**rpsS (Small ribosomal subunit protein uS19) in Mycobacterium tuberculosis**

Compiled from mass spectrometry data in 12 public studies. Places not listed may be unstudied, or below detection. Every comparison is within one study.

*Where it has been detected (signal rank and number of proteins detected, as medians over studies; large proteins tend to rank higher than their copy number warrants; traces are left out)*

cultured cells | #250 of 2000 (11 studies, middle half 210 to 400)

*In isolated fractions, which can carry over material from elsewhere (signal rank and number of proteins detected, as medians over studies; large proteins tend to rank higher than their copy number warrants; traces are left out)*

cultured cells, inner membrane domain | #53 of 570 (1 study)

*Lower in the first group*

acid stress pH 4.5 vs pH 6.5 — cell lysate of Mycobacterium tuberculosis clinical isolate S169 cultures — 1.7× (n=3)